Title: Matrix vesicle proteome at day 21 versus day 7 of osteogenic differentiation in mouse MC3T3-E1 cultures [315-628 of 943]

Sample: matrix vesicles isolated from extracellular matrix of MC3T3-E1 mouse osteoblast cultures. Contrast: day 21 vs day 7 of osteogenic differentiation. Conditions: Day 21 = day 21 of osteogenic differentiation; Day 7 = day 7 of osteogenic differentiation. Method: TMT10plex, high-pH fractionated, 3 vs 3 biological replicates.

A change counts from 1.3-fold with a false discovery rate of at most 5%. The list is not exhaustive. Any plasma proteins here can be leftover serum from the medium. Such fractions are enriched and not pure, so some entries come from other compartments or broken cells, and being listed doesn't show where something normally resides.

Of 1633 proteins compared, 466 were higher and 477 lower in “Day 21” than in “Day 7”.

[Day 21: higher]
  Ncstn – Nicastrin: 2×, 3/3 agree, q=2e-06
  Slc44a2 – Choline transporter-like protein 2: 2×, 3/3 agree, q=5e-05
  Man2a1 – Alpha-mannosidase 2: 2×, 3/3 agree, q=6e-06
  Atp6v0d1 – V-type proton ATPase subunit d 1: 2×, 3/3 agree, q=0.0001
  Nxn – Nucleoredoxin: 2×, 3/3 agree, q=3e-05
  Fbn1 – Fibrillin-1: 1.9×, 3/3 agree, q=1e-05
  Gnpda1 – Glucosamine-6-phosphate deaminase 1: 1.9×, 3/3 agree, q=6e-06
  Man1a2 – Mannosyl-oligosaccharide 1,2-alpha-mannosidase IB: 1.9×, 3/3 agree, q=1e-05
  Npepps – Puromycin-sensitive aminopeptidase: 1.9×, 3/3 agree, q=7e-07
  Acp2 – Lysosomal acid phosphatase: 1.9×, 3/3 agree, q=9e-06
  Sgcb – Beta-sarcoglycan: 1.9×, 3/3 agree, q=0.001
  Csnk2a1 – Casein kinase II subunit alpha: 1.9×, 3/3 agree, q=3e-06
  Piezo1 – Piezo-type mechanosensitive ion channel component 1: 1.9×, 3/3 agree, q=9e-06
  Erp44 – Endoplasmic reticulum resident protein 44: 1.9×, 3/3 agree, q=4e-05
  Slc1a4 – Neutral amino acid transporter A: 1.9×, 3/3 agree, q=1e-06
  Hyou1 – Hypoxia up-regulated protein 1: 1.9×, 3/3 agree, q=2e-06
  Gss – Glutathione synthetase: 1.9×, 3/3 agree, q=7e-06
  Hint1 – Adenosine 5'-monophosphoramidase HINT1: 1.9×, 3/3 agree, q=4e-06
  Tmem43 – Transmembrane protein 43: 1.9×, 3/3 agree, q=1e-05
  Aldh3b1 – Aldehyde dehydrogenase family 3 member B1: 1.9×, 3/3 agree, q=0.0003
  Psmb1 – Proteasome subunit beta type-1: 1.9×, 3/3 agree, q=4e-05
  Abcc1 – Multidrug resistance-associated protein 1: 1.9×, 3/3 agree, q=5e-06
  Atp6v1h – V-type proton ATPase subunit H: 1.9×, 3/3 agree, q=1e-05
  Ergic1 – Endoplasmic reticulum-Golgi intermediate compartment protein 1: 1.9×, 3/3 agree, q=0.0004
  Abca8b – ABC-type organic anion transporter ABCA8B: 1.9×, 3/3 agree, q=2e-05
  Glg1 – Golgi apparatus protein 1: 1.9×, 3/3 agree, q=8e-06
  Bsg – Basigin: 1.9×, 3/3 agree, q=2e-06
  Hsp90b1 – Endoplasmin: 1.9×, 3/3 agree, q=0.0001
  Q91V76 – Ester hydrolase C11orf54 homolog: 1.9×, 3/3 agree, q=2e-06
  Uxs1 – UDP-glucuronic acid decarboxylase 1: 1.8×, 3/3 agree, q=0.0002
  Spcs2 – Signal peptidase complex subunit 2: 1.8×, 3/3 agree, q=1e-06
  Nme2 – Nucleoside diphosphate kinase B: 1.8×, 3/3 agree, q=2e-06
  Gar1 – H/ACA ribonucleoprotein complex subunit 1: 1.8×, 3/3 agree, q=7e-06
  Mdh1 – Malate dehydrogenase, cytoplasmic: 1.8×, 3/3 agree, q=6e-06
  Topbp1 – DNA topoisomerase 2-binding protein 1: 1.8×, 3/3 agree, q=0.007
  Zmpste24 – CAAX prenyl protease 1 homolog: 1.8×, 3/3 agree, q=2e-06
  Stx12 – Syntaxin-12: 1.8×, 3/3 agree, q=2e-06
  Nme1 – Nucleoside diphosphate kinase A: 1.8×, 3/3 agree, q=0.0001
  Smpd2 – Sphingomyelin phosphodiesterase 2: 1.8×, 3/3 agree, q=3e-05
  Man2c1 – Alpha-mannosidase 2C1: 1.8×, 3/3 agree, q=4e-06
  Cycs – Cytochrome c, somatic: 1.8×, 3/3 agree, q=0.006
  Lgals1 – Galectin-1: 1.8×, 3/3 agree, q=4e-06
  Bop1 – Ribosome biogenesis protein BOP1: 1.8×, 3/3 agree, q=7e-05
  Cstb – Cystatin-B: 1.8×, 3/3 agree, q=5e-06
  Ilf3 – Interleukin enhancer-binding factor 3: 1.8×, 3/3 agree, q=2e-05
  Psmb4 – Proteasome subunit beta type-4: 1.8×, 3/3 agree, q=9e-06
  Hspa1l – Heat shock 70 kDa protein 1-like: 1.8×, 3/3 agree, q=0.001
  Apmap – Adipocyte plasma membrane-associated protein: 1.8×, 3/3 agree, q=1e-05
  Gstm5 – Glutathione S-transferase Mu 5: 1.8×, 3/3 agree, q=3e-06
  Aldh3a2 – Aldehyde dehydrogenase family 3 member A2: 1.8×, 3/3 agree, q=4e-05
  Tmem106b – Transmembrane protein 106B: 1.8×, 3/3 agree, q=4e-05
  Flot1 – Flotillin-1: 1.8×, 3/3 agree, q=2e-05
  Flot2 – Flotillin-2: 1.8×, 3/3 agree, q=5e-05
  Atp6v1c1 – V-type proton ATPase subunit C 1: 1.8×, 3/3 agree, q=0.0004
  Dstn – Destrin: 1.8×, 3/3 agree, q=7e-05
  Naxe – NAD(P)H-hydrate epimerase: 1.8×, 3/3 agree, q=8e-05
  Fabp5 – Fatty acid-binding protein 5: 1.8×, 3/3 agree, q=1e-05
  Qsox1 – Sulfhydryl oxidase 1: 1.8×, 3/3 agree, q=0.0008
  Lifr – Leukemia inhibitory factor receptor: 1.8×, 3/3 agree, q=3e-05
  Gna11 – Guanine nucleotide-binding protein subunit alpha-11: 1.8×, 3/3 agree, q=0.0001
  Fzd2 – Frizzled-2: 1.8×, 3/3 agree, q=5e-05
  Tspan11 – Tetraspanin-11: 1.8×, 3/3 agree, q=0.0001
  Lclat1 – Lysocardiolipin acyltransferase 1: 1.8×, 3/3 agree, q=0.0002
  Slc7a5 – Large neutral amino acids transporter small subunit 1: 1.8×, 3/3 agree, q=0.001
  Parp4 – Protein mono-ADP-ribosyltransferase PARP4: 1.8×, 3/3 agree, q=1e-05
  C4b – Complement C4-B: 1.7×, 3/3 agree, q=1e-05
  Prkcsh – Glucosidase 2 subunit beta: 1.7×, 3/3 agree, q=4e-06
  Pgls – 6-phosphogluconolactonase: 1.7×, 3/3 agree, q=5e-05
  Atp1a1 – Sodium/potassium-transporting ATPase subunit alpha-1: 1.7×, 3/3 agree, q=6e-06
  Pepd – Xaa-Pro dipeptidase: 1.7×, 3/3 agree, q=0.0003
  Atg9a – Autophagy-related protein 9A: 1.7×, 3/3 agree, q=0.0004
  Sgcd – Delta-sarcoglycan: 1.7×, 3/3 agree, q=6e-05
  Psmb10 – Proteasome subunit beta type-10: 1.7×, 3/3 agree, q=4e-06
  Rap1b – Ras-related protein Rap-1b: 1.7×, 3/3 agree, q=0.0001
  Ldhb – L-lactate dehydrogenase B chain: 1.7×, 3/3 agree, q=0.002
  Prep – Prolyl endopeptidase: 1.7×, 3/3 agree, q=1e-05
  Rab34 – Ras-related protein Rab-34: 1.7×, 3/3 agree, q=6e-06
  Cpne2 – Copine-2: 1.7×, 3/3 agree, q=9e-06
  Pgk1 – Phosphoglycerate kinase 1: 1.7×, 3/3 agree, q=1e-05
  Txn – Thioredoxin: 1.7×, 3/3 agree, q=2e-05
  Slc31a1 – High affinity copper uptake protein 1: 1.7×, 3/3 agree, q=3e-06
  Psmb3 – Proteasome subunit beta type-3: 1.7×, 3/3 agree, q=1e-05
  Ehd4 – EH domain-containing protein 4: 1.7×, 3/3 agree, q=2e-05
  Dpm1 – Dolichol-phosphate mannosyltransferase subunit 1: 1.7×, 3/3 agree, q=0.0002
  Cd81 – CD81 antigen: 1.7×, 3/3 agree, q=9e-05
  Psma7 – Proteasome subunit alpha type-7: 1.7×, 3/3 agree, q=2e-05
  Hnrnpf – Heterogeneous nuclear ribonucleoprotein F: 1.7×, 3/3 agree, q=8e-05
  Psmb8 – Proteasome subunit beta type-8: 1.7×, 3/3 agree, q=0.002
  Slc20a2 – Sodium-dependent phosphate transporter 2: 1.7×, 3/3 agree, q=8e-05
  Akr1b7 – Aldo-keto reductase family 1 member B7: 1.7×, 3/3 agree, q=2e-05
  Psap – Prosaposin: 1.7×, 3/3 agree, q=2e-06
  Lrsam1 – E3 ubiquitin-protein ligase LRSAM1: 1.7×, 3/3 agree, q=4e-05
  Nagpa – N-acetylglucosamine-1-phosphodiester alpha-N-acetylglucosaminidase: 1.7×, 3/3 agree, q=3e-05
  Ppib – Peptidyl-prolyl cis-trans isomerase B: 1.7×, 3/3 agree, q=7e-05
  Atp6v1e1 – V-type proton ATPase subunit E 1: 1.7×, 3/3 agree, q=3e-05
  Pdxk – Pyridoxal kinase: 1.7×, 3/3 agree, q=0.0007
  Tmx3 – Protein disulfide-isomerase TMX3: 1.7×, 3/3 agree, q=0.003
  Itgb5 – Integrin beta-5: 1.7×, 3/3 agree, q=2e-05
  Hk1 – Hexokinase-1: 1.7×, 3/3 agree, q=3e-05
  Arl1 – ADP-ribosylation factor-like protein 1: 1.7×, 3/3 agree, q=0.0001
  Tuba4a – Tubulin alpha-4A chain: 1.6×, 3/3 agree, q=0.0005
  Akr1b8 – Aldose reductase-related protein 2: 1.6×, 3/3 agree, q=3e-05
  Clec2d – C-type lectin domain family 2 member D: 1.6×, 3/3 agree, q=0.0003
  Gba1 – Lysosomal acid glucosylceramidase: 1.6×, 3/3 agree, q=2e-05
  Bcap31 – B-cell receptor-associated protein 31: 1.6×, 3/3 agree, q=9e-05
  Rad23b – UV excision repair protein RAD23 homolog B: 1.6×, 3/3 agree, q=9e-06
  Galk1 – Galactokinase: 1.6×, 3/3 agree, q=0.0001
  Chmp1b1 – Charged multivesicular body protein 1B1: 1.6×, 3/3 agree, q=4e-05
  Cryz – Quinone oxidoreductase: 1.6×, 3/3 agree, q=5e-05
  Niban2 – Protein Niban 2: 1.6×, 3/3 agree, q=7e-05
  Chmp4b – Charged multivesicular body protein 4b: 1.6×, 3/3 agree, q=2e-05
  F3 – Tissue factor: 1.6×, 3/3 agree, q=0.0001
  Atp2a2 – Sarcoplasmic/endoplasmic reticulum calcium ATPase 2: 1.6×, 3/3 agree, q=9e-06
  Capn1 – Calpain-1 catalytic subunit: 1.6×, 3/3 agree, q=5e-06
  Gnptab – N-acetylglucosamine-1-phosphotransferase subunits alpha/beta: 1.6×, 3/3 agree, q=0.008
  Reep5 – Receptor expression-enhancing protein 5: 1.6×, 3/3 agree, q=0.0002
  Grb2 – Growth factor receptor-bound protein 2: 1.6×, 3/3 agree, q=0.0006
  Ermp1 – Endoplasmic reticulum metallopeptidase 1: 1.6×, 3/3 agree, q=0.0004
  Prdx5 – Peroxiredoxin-5, mitochondrial: 1.6×, 3/3 agree, q=2e-05
  Mlec – Malectin: 1.6×, 3/3 agree, q=8e-05
  Flnc – Filamin-C: 1.6×, 3/3 agree, q=1e-05
  Pgd – 6-phosphogluconate dehydrogenase, decarboxylating: 1.6×, 3/3 agree, q=0.0002
  Ago1 – Protein argonaute-1: 1.6×, 3/3 agree, q=0.0006
  Hprt1 – Hypoxanthine-guanine phosphoribosyltransferase: 1.6×, 3/3 agree, q=2e-05
  Hspa1b – Heat shock 70 kDa protein 1B: 1.6×, 3/3 agree, q=0.002
  Lmbrd2 – G-protein coupled receptor-associated protein LMBRD2: 1.6×, 3/3 agree, q=4e-05
  Psmb9 – Proteasome subunit beta type-9: 1.6×, 3/3 agree, q=8e-05
  Dynll2 – Dynein light chain 2, cytoplasmic: 1.6×, 3/3 agree, q=0.0002
  Lrpap1 – Alpha-2-macroglobulin receptor-associated protein: 1.6×, 3/3 agree, q=0.001
  Mroh1 – Maestro heat-like repeat-containing protein family member 1: 1.6×, 3/3 agree, q=8e-05
  Slc35f6 – Solute carrier family 35 member F6: 1.6×, 3/3 agree, q=0.0001
  Irgm1 – Immunity-related GTPase family M protein 1: 1.6×, 3/3 agree, q=0.0001
  Cnbp – CCHC-type zinc finger nucleic acid binding protein: 1.6×, 3/3 agree, q=9e-05
  Myof – Myoferlin: 1.5×, 3/3 agree, q=2e-05
  Ttyh2 – Protein tweety homolog 2: 1.5×, 3/3 agree, q=0.003
  M6pr – Cation-dependent mannose-6-phosphate receptor: 1.5×, 3/3 agree, q=0.0005
  Sntb2 – Beta-2-syntrophin: 1.5×, 3/3 agree, q=9e-06
  Igfbp4 – Insulin-like growth factor-binding protein 4: 1.5×, 3/3 agree, q=0.0002
  Psmb7 – Proteasome subunit beta type-7: 1.5×, 3/3 agree, q=0.0007
  Stom – Stomatin: 1.5×, 3/3 agree, q=0.0001
  Ftl1 – Ferritin light chain 1: 1.5×, 3/3 agree, q=0.003
  Gpx1 – Glutathione peroxidase 1: 1.5×, 3/3 agree, q=0.004
  Rp2 – Protein XRP2: 1.5×, 3/3 agree, q=0.0009
  Ece1 – Endothelin-converting enzyme 1: 1.5×, 3/3 agree, q=3e-05
  Ptpn9 – Tyrosine-protein phosphatase non-receptor type 9: 1.5×, 3/3 agree, q=4e-05
  Ahnak2 – AHNAK nucleoprotein 2: 1.5×, 3/3 agree, q=0.006
  Cpne3 – Copine-3: 1.5×, 3/3 agree, q=5e-05
  Apip – Methylthioribulose-1-phosphate dehydratase: 1.5×, 3/3 agree, q=0.0001
  Ly75 – Lymphocyte antigen 75: 1.5×, 3/3 agree, q=0.0004
  Ehd1 – EH domain-containing protein 1: 1.5×, 3/3 agree, q=2e-05
  Ptprs – Receptor-type tyrosine-protein phosphatase S: 1.5×, 3/3 agree, q=0.0002
  Glmp – Glycosylated lysosomal membrane protein: 1.5×, 3/3 agree, q=3e-05
  Grem1 – Gremlin-1: 1.5×, 3/3 agree, q=0.0002
  Dld – Dihydrolipoyl dehydrogenase, mitochondrial: 1.5×, 3/3 agree, q=0.001
  S100a13 – Protein S100-A13: 1.5×, 3/3 agree, q=0.0002
  Lap3 – Cytosol aminopeptidase: 1.5×, 3/3 agree, q=5e-05
  Dnpep – Aspartyl aminopeptidase: 1.5×, 3/3 agree, q=3e-05

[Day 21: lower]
  Cul7 – Cullin-7: 2.3×, 3/3 agree, q=1e-06
  Hdlbp – Vigilin: 2.3×, 3/3 agree, q=3e-06
  Maged2 – MAGE family member D2: 2.2×, 3/3 agree, q=1e-05
  Ctsa – Lysosomal protective protein: 2.2×, 3/3 agree, q=1e-05
  Snrpa – U1 small nuclear ribonucleoprotein A: 2.2×, 3/3 agree, q=5e-07
  Cct2 – T-complex protein 1 subunit beta: 2.2×, 3/3 agree, q=1e-06
  Trip10 – Cdc42-interacting protein 4: 2.2×, 3/3 agree, q=4e-06
  Ddost – Dolichyl-diphosphooligosaccharide--protein glycosyltransferase 48 kDa subunit: 2.2×, 3/3 agree, q=0.0003
  Psmd4 – 26S proteasome non-ATPase regulatory subunit 4: 2.2×, 3/3 agree, q=6e-07
  Rps27 – Small ribosomal subunit protein eS27: 2.2×, 3/3 agree, q=5e-05
  Tenm4 – Teneurin-4: 2.2×, 3/3 agree, q=4e-07
  Naa15 – N-alpha-acetyltransferase 15, NatA auxiliary subunit: 2.2×, 3/3 agree, q=3e-06
  Psmd6 – 26S proteasome non-ATPase regulatory subunit 6: 2.2×, 3/3 agree, q=3e-07
  Rps8 – Small ribosomal subunit protein eS8: 2.2×, 3/3 agree, q=5e-07
  Rps11 – Small ribosomal subunit protein uS17: 2.2×, 3/3 agree, q=0.0001
  Hgf – Hepatocyte growth factor: 2.2×, 3/3 agree, q=3e-05
  Rps16 – Small ribosomal subunit protein uS9: 2.2×, 3/3 agree, q=1e-06
  Hnrnpc – Heterogeneous nuclear ribonucleoproteins C1/C2: 2.2×, 3/3 agree, q=4e-05
  Mvk – Mevalonate kinase: 2.2×, 3/3 agree, q=3e-06
  Myh9 – Myosin-9: 2.2×, 3/3 agree, q=8e-07
  Rps4x – Small ribosomal subunit protein eS4: 2.2×, 3/3 agree, q=7e-07
  Rps25 – Small ribosomal subunit protein eS25: 2.2×, 3/3 agree, q=5e-07
  Col5a2 – Collagen alpha-2(V) chain: 2.2×, 3/3 agree, q=9e-06
  H2bc1 – Histone H2B type 1-A: 2.2×, 3/3 agree, q=0.0001
  Kars1 – Lysine--tRNA ligase: 2.2×, 3/3 agree, q=3e-07
  Psmd14 – 26S proteasome non-ATPase regulatory subunit 14: 2.2×, 3/3 agree, q=8e-06
  Mrps30 – Large ribosomal subunit protein mL65: 2.2×, 3/3 agree, q=0.0003
  Rangap1 – Ran GTPase-activating protein 1: 2.1×, 3/3 agree, q=6e-06
  Psmd1 – 26S proteasome non-ATPase regulatory subunit 1: 2.1×, 3/3 agree, q=8e-06
  Csde1 – Cold shock domain-containing protein E1: 2.1×, 3/3 agree, q=2e-06
  Metap2 – Methionine aminopeptidase 2: 2.1×, 3/3 agree, q=1e-06
  Pus7 – Pseudouridylate synthase 7 homolog: 2.1×, 3/3 agree, q=1e-06
  Usp9x – Ubiquitin carboxyl-terminal hydrolase 9X: 2.1×, 3/3 agree, q=3e-07
  Rps15a – Small ribosomal subunit protein uS8: 2.1×, 3/3 agree, q=5e-05
  Fcgrt – IgG receptor FcRn large subunit p51: 2.1×, 3/3 agree, q=1e-06
  Tspan14 – Tetraspanin-14: 2.1×, 3/3 agree, q=6e-06
  Actr1a – Alpha-centractin: 2.1×, 3/3 agree, q=1e-05
  Megf6 – Multiple epidermal growth factor-like domains protein 6: 2.1×, 3/3 agree, q=7e-05
  Ywhaq – 14-3-3 protein theta: 2.1×, 3/3 agree, q=1e-06
  Rps10 – Small ribosomal subunit protein eS10: 2.1×, 3/3 agree, q=9e-07
  Csnk1a1 – Casein kinase I isoform alpha: 2.1×, 3/3 agree, q=4e-06
  Fgfr2 – Fibroblast growth factor receptor 2: 2.1×, 3/3 agree, q=1e-06
  Larp1 – La-related protein 1: 2×, 3/3 agree, q=2e-05
  Acat1 – Acetyl-CoA acetyltransferase, mitochondrial: 2×, 3/3 agree, q=0.0001
  Mrps6 – Small ribosomal subunit protein bS6m: 2×, 3/3 agree, q=0.002
  Hfe – Hereditary hemochromatosis protein homolog: 2×, 3/3 agree, q=1e-06
  Myl12b – Myosin regulatory light chain 12B: 2×, 3/3 agree, q=3e-06
  Znf638 – Zinc finger protein 638: 2×, 3/3 agree, q=8e-06
  Rps19 – Small ribosomal subunit protein eS19: 2×, 3/3 agree, q=2e-06
  Ikbip – Inhibitor of nuclear factor kappa-B kinase-interacting protein: 2×, 3/3 agree, q=9e-05
  Arih1 – E3 ubiquitin-protein ligase ARIH1: 2×, 3/3 agree, q=4e-06
  Actr2 – Actin-related protein 2: 2×, 3/3 agree, q=7e-06
  H4c1 – Histone H4: 2×, 3/3 agree, q=0.008
  Grhl2 – Grainyhead-like protein 2 homolog: 2×, 3/3 agree, q=9e-06
  Slit2 – Slit homolog 2 protein: 2×, 3/3 agree, q=6e-06
  Npnt – Nephronectin: 2×, 3/3 agree, q=9e-06
  Psmc1 – 26S proteasome regulatory subunit 4: 2×, 3/3 agree, q=6e-06
  Thsd4 – Thrombospondin type-1 domain-containing protein 4: 2×, 3/3 agree, q=9e-06
  Cct8 – T-complex protein 1 subunit theta: 2×, 3/3 agree, q=2e-05
  Col1a2 – Collagen alpha-2(I) chain: 2×, 3/3 agree, q=3e-05
  Actr3 – Actin-related protein 3: 2×, 3/3 agree, q=6e-06
  H2ac15 – Histone H2A type 1-K: 2×, 3/3 agree, q=0.0009
  Ogt – UDP-N-acetylglucosamine--peptide N-acetylglucosaminyltransferase 110 kDa subunit: 2×, 3/3 agree, q=7e-05
  Pfkl – ATP-dependent 6-phosphofructokinase, liver type: 2×, 3/3 agree, q=2e-05
  Psmd8 – 26S proteasome non-ATPase regulatory subunit 8: 1.9×, 3/3 agree, q=6e-06
  Psmd2 – 26S proteasome non-ATPase regulatory subunit 2: 1.9×, 3/3 agree, q=3e-06
  Cops2 – COP9 signalosome complex subunit 2: 1.9×, 3/3 agree, q=0.0002
  Fkbp7 – Peptidyl-prolyl cis-trans isomerase FKBP7: 1.9×, 3/3 agree, q=0.0002
  Rps14 – Small ribosomal subunit protein uS11: 1.9×, 3/3 agree, q=5e-06
  Cspg4 – Chondroitin sulfate proteoglycan 4: 1.9×, 3/3 agree, q=2e-06
  Farp2 – FERM, ARHGEF and pleckstrin domain-containing protein 2: 1.9×, 3/3 agree, q=1e-06
  Washc5 – WASH complex subunit 5: 1.9×, 3/3 agree, q=9e-07
  Sdc2 – Syndecan-2: 1.9×, 3/3 agree, q=1e-06
  Rps28 – Small ribosomal subunit protein eS28: 1.9×, 3/3 agree, q=6e-06
  Aco2 – Aconitate hydratase, mitochondrial: 1.9×, 3/3 agree, q=2e-05
  Rpl22 – Large ribosomal subunit protein eL22: 1.9×, 3/3 agree, q=6e-06
  Aldh1l2 – Mitochondrial 10-formyltetrahydrofolate dehydrogenase: 1.9×, 3/3 agree, q=1e-05
  Psmd3 – 26S proteasome non-ATPase regulatory subunit 3: 1.9×, 3/3 agree, q=1e-06
  Psmc3 – 26S proteasome regulatory subunit 6A: 1.9×, 3/3 agree, q=2e-05
  Trmt1l – tRNA (guanine(27)-N(2))-dimethyltransferase: 1.9×, 3/3 agree, q=7e-06
  Cops5 – COP9 signalosome complex subunit 5: 1.9×, 3/3 agree, q=3e-05
  Mapre1 – Microtubule-associated protein RP/EB family member 1: 1.9×, 3/3 agree, q=4e-06
  Ccn1 – CCN family member 1: 1.9×, 3/3 agree, q=3e-06
  Ipo4 – Importin-4: 1.9×, 3/3 agree, q=1e-05
  Eif1a – Eukaryotic translation initiation factor 1A: 1.9×, 3/3 agree, q=3e-05
  Acadl – Long-chain specific acyl-CoA dehydrogenase, mitochondrial: 1.9×, 3/3 agree, q=4e-05
  Fst – Follistatin: 1.9×, 3/3 agree, q=8e-05
  H1-2 – Histone H1.2: 1.9×, 3/3 agree, q=0.009
  Rpsa – Small ribosomal subunit protein uS2: 1.9×, 3/3 agree, q=4e-05
  Mrpl58 – Large ribosomal subunit protein mL62: 1.9×, 3/3 agree, q=1e-05
  Atp5pb – ATP synthase peripheral stalk subunit b, mitochondrial: 1.8×, 3/3 agree, q=0.0003
  Hmgb1 – High mobility group protein B1: 1.8×, 3/3 agree, q=8e-06
  Pdgfrb – Platelet-derived growth factor receptor beta: 1.8×, 3/3 agree, q=7e-06
  Sec13 – Protein SEC13 homolog: 1.8×, 3/3 agree, q=9e-06
  Sptan1 – Spectrin alpha chain, non-erythrocytic 1: 1.8×, 3/3 agree, q=6e-06
  Psmc4 – 26S proteasome regulatory subunit 6B: 1.8×, 3/3 agree, q=2e-05
  Htra1 – Serine protease HTRA1: 1.8×, 3/3 agree, q=5e-06
  Hnrnpu – Heterogeneous nuclear ribonucleoprotein U: 1.8×, 3/3 agree, q=3e-06
  Arpc2 – Actin-related protein 2/3 complex subunit 2: 1.8×, 3/3 agree, q=4e-05
  Prpsap1 – Phosphoribosyl pyrophosphate synthase-associated protein 1: 1.8×, 3/3 agree, q=0.002
  Anxa3 – Annexin A3: 1.8×, 3/3 agree, q=9e-06
  Cavin1 – Caveolae-associated protein 1: 1.8×, 3/3 agree, q=0.0002
  Rasa3 – Ras GTPase-activating protein 3: 1.8×, 3/3 agree, q=1e-06
  Dhx9 – ATP-dependent RNA helicase A: 1.8×, 3/3 agree, q=1e-05
  Rps17 – Small ribosomal subunit protein eS17: 1.8×, 3/3 agree, q=9e-06
  Slk – STE20-like serine/threonine-protein kinase: 1.8×, 3/3 agree, q=2e-06
  Usp15 – Ubiquitin carboxyl-terminal hydrolase 15: 1.8×, 3/3 agree, q=2e-05
  Dsp – Desmoplakin: 1.8×, 3/3 agree, q=0.002
  Strn – Striatin: 1.8×, 3/3 agree, q=3e-05
  Prrc1 – Protein PRRC1: 1.8×, 3/3 agree, q=1e-05
  Glud1 – Glutamate dehydrogenase 1, mitochondrial: 1.8×, 3/3 agree, q=0.005
  Dynll1 – Dynein light chain 1, cytoplasmic: 1.8×, 3/3 agree, q=3e-06
  Baiap2 – BAR/IMD domain-containing adapter protein 2: 1.8×, 3/3 agree, q=0.0001
  Ccn2 – CCN family member 2: 1.8×, 3/3 agree, q=2e-05
  Myh11 – Myosin-11: 1.8×, 3/3 agree, q=0.001
  Copb1 – Coatomer subunit beta: 1.8×, 3/3 agree, q=2e-06
  Trappc3 – Trafficking protein particle complex subunit 3: 1.8×, 3/3 agree, q=9e-06
  Srsf4 – Serine/arginine-rich splicing factor 4: 1.8×, 3/3 agree, q=4e-05
  Srpk1 – SRSF protein kinase 1: 1.8×, 3/3 agree, q=0.0002
  Gm5478 – Predicted pseudogene 5478: 1.8×, 3/3 agree, q=0.02
  Sri – Sorcin: 1.8×, 3/3 agree, q=2e-05
  Ap1m1 – AP-1 complex subunit mu-1: 1.8×, 3/3 agree, q=2e-06
  Pccb – Propionyl-CoA carboxylase beta chain, mitochondrial: 1.8×, 3/3 agree, q=1e-05
  Rps5 – Small ribosomal subunit protein uS7: 1.8×, 3/3 agree, q=6e-06
  Elp1 – Elongator complex protein 1: 1.8×, 3/3 agree, q=2e-06
  Rab3gap1 – Rab3 GTPase-activating protein catalytic subunit: 1.8×, 3/3 agree, q=6e-05
  Ablim1 – Actin-binding LIM protein 1: 1.8×, 3/3 agree, q=3e-05
  Drg2 – Developmentally-regulated GTP-binding protein 2: 1.8×, 3/3 agree, q=1e-05
  Xpo7 – Exportin-7: 1.8×, 3/3 agree, q=1e-05
  Pkp1 – Plakophilin-1: 1.7×, 3/3 agree, q=0.003
  Idh2 – Isocitrate dehydrogenase [NADP], mitochondrial: 1.7×, 3/3 agree, q=3e-06
  Stt3a – Dolichyl-diphosphooligosaccharide--protein glycosyltransferase subunit STT3A: 1.7×, 3/3 agree, q=6e-06
  Phex – Phosphate-regulating neutral endopeptidase PHEX: 1.7×, 3/3 agree, q=3e-05
  Rassf2 – Ras association domain-containing protein 2: 1.7×, 3/3 agree, q=0.0001
  Eif4a1 – Eukaryotic initiation factor 4A-I: 1.7×, 3/3 agree, q=3e-05
  Eif3a – Eukaryotic translation initiation factor 3 subunit A: 1.7×, 3/3 agree, q=4e-06
  Eif2s2 – Eukaryotic translation initiation factor 2 subunit 2: 1.7×, 3/3 agree, q=5e-06
  Cad – Multifunctional protein CAD: 1.7×, 3/3 agree, q=6e-06
  Oxsr1 – Serine/threonine-protein kinase OSR1: 1.7×, 3/3 agree, q=0.0005
  Ndrg3 – Protein NDRG3: 1.7×, 3/3 agree, q=3e-06
  Purb – Transcriptional regulator protein Pur-beta: 1.7×, 3/3 agree, q=4e-06
  Sf3b3 – Splicing factor 3B subunit 3: 1.7×, 3/3 agree, q=1e-05
  Arhgef2 – Rho guanine nucleotide exchange factor 2: 1.7×, 3/3 agree, q=0.0001
  Tinagl1 – Tubulointerstitial nephritis antigen-like: 1.7×, 3/3 agree, q=5e-05
  Pip4k2b – Phosphatidylinositol 5-phosphate 4-kinase type-2 beta: 1.7×, 3/3 agree, q=4e-05
  H1-5 – Histone H1.5: 1.7×, 3/3 agree, q=7e-05
  Myo1d – Unconventional myosin-Id: 1.7×, 3/3 agree, q=3e-05
  Vps52 – Vacuolar protein sorting-associated protein 52 homolog: 1.7×, 3/3 agree, q=2e-05
  Iars1 – Isoleucine--tRNA ligase, cytoplasmic: 1.7×, 3/3 agree, q=9e-06
  Ddx3y – ATP-dependent RNA helicase DDX3Y: 1.7×, 3/3 agree, q=7e-06
  Arpc3 – Actin-related protein 2/3 complex subunit 3: 1.7×, 3/3 agree, q=4e-06
  Mprip – Myosin phosphatase Rho-interacting protein: 1.7×, 3/3 agree, q=3e-05
  Pef1 – Peflin: 1.7×, 3/3 agree, q=7e-05
  Serbp1 – SERPINE1 mRNA-binding protein 1: 1.7×, 3/3 agree, q=3e-05
  Xpot – Exportin-T: 1.7×, 3/3 agree, q=8e-05
  Ptpn13 – Tyrosine-protein phosphatase non-receptor type 13: 1.7×, 3/3 agree, q=0.003
  Anapc5 – Anaphase-promoting complex subunit 5: 1.7×, 3/3 agree, q=0.0003